# TG 16:1_14:0_16:1

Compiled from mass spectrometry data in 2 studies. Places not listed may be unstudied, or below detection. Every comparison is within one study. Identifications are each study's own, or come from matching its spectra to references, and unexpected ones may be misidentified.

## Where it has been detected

* breast milk (Homo sapiens)  1 study
* liver (Mus musculus)  1 study

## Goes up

* liver of chow-fed mice; hepatocyte-specific Fitm2 knockout vs floxed control: 3.1-fold (n=5)